Title: PHAF1 protein T01G9.2 (T01G9.2) in Caenorhabditis elegans

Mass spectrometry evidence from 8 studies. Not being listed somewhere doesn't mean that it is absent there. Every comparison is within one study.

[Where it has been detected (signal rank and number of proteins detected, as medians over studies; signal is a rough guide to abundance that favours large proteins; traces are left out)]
* embryo — no. 1200 of 1900 (1 study)
* whole organism — no. 2400 of 5300 (1 study)
* whole body — no. 2300 of 3500 (2 studies, 1200 to 3400)
* whole animal — no. 3300 of 5500 (2 studies)
* L4 larva — no. 4000 of 6000 (1 study)

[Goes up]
* whole Caenorhabditis elegans worms; ufd-3 mutant vs wild type: 1.7x (n=3)

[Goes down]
* insoluble fraction of lysate from non-synchronized hsp-17 deletion Caenorhabditis elegans heated at 37 °C; added Sip1 vs no added chaperone: 2.5x (n=4)